## NADH dehydrogenase [ubiquinone] flavoprotein 1, mitochondrial (At5g08530), Arabidopsis thaliana

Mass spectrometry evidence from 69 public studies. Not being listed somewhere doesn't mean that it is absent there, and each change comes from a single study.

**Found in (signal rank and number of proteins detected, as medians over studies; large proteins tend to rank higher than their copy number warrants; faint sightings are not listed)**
  root — no. 520 of 5700 (6 studies, 450 to 610)
  leaf epidermis — no. 430 of 3700 (1 study)
  leaf epidermis (Arabidopsis thaliana with Fusarium graminearum) — no. 430 of 3600 (1 study)
  leaf trichomes — no. 260 of 940 (1 study)
  mature pollen — no. 550 of 3700 (1 study)
  seed — no. 850 of 7800 (1 study)
  cultured cells — no. 640 of 3500 (3 studies, 520 to 1600)
  phyllosphere (Methylobacterium extorquens with Arabidopsis thaliana) — no. 550 of 2200 (1 study)
  whole plant — no. 840 of 4600 (5 studies, 720 to 1800)
  seedling — no. 900 of 4000 (19 studies, middle half 780 to 1200)
  embryo — no. 620 of 1900 (1 study)
  shoot — no. 970 of 4400 (5 studies, 780 to 1300)
  leaf — no. 840 of 2600 (14 studies, middle half 640 to 900)
  dry seed — no. 1100 of 2800 (1 study)
  rosette — no. 1400 of 3800 (3 studies, 360 to 1600)
  cell suspension culture — no. 1600 of 4800 (1 study)
  seedling (Arabidopsis thaliana with Actinacidiphila bryophytorum) — no. 1300 of 2400 (1 study)
  seedling (Arabidopsis thaliana with Actinacidiphila cocklensis) — no. 1400 of 2400 (1 study)

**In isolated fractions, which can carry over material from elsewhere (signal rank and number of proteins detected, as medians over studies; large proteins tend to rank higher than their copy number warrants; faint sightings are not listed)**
  root, plasma membrane — no. 39 of 4800 (1 study)
  pollen, mitochondria — no. 68 of 880 (1 study)
  inflorescence, nuclei-enriched extract — no. 240 of 3200 (1 study)
  leaf, membranes — no. 360 of 2600 (1 study)
  hypocotyl, membranes — no. 260 of 910 (1 study)
  cell suspension culture, soluble fraction — no. 660 of 6000 (1 study)
  chloroplasts — no. 660 of 3700 (1 study)
  leaf, thylakoid membranes — no. 600 of 2000 (1 study)
  seed, polysomes — no. 990 of 5300 (1 study)
  seed, monosomes — no. 1700 of 6300 (1 study)

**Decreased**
  dry seeds of Arabidopsis thaliana | YFP-AFP2 overexpression vs Col-0 wild type | 2.1-fold (n=3)
  leaves of mature rosette of Arabidopsis thaliana | ciaf1-1 mutant vs wild type Col-0 | 1.8-fold (n=2)
  leaves of hydroponically grown Arabidopsis thaliana plants carrying dexamethasone-inducible Agrobacterium ipt (DEX:IPT) | cold (5 °C, 7 days) at low light vs 20 °C at standard light, both with dexamethasone | 2.3-fold
  8-day-old dark-grown seedlings of Arabidopsis thaliana | lon1-1 mutant vs wild type Col-0 | 1.7-fold (n=3)

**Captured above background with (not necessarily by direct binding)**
  mitochondria from flower buds of Arabidopsis thaliana expressing the IMTACT construct | IMTACT affinity-purified vs crude mitochondrial fraction, flower buds | 2.1-fold (n=4)
  anti-GFP pull-downs from three-week-old Arabidopsis thaliana plants | SWP73A-YFP pull-down vs YFP-only control | 2.7-fold (n=6)
  anti-GFP pull-downs from three-week-old Arabidopsis thaliana plants | SWP73B-YFP pull-down vs YFP-only control | 5.4-fold (n=6)
  streptavidin pull-downs of biotinylated proteins from Arabidopsis thaliana seedlings | Turbo-FMT pull-down vs Turbo-YFP pull-down | quantified only in Turbo-FMT (n=3)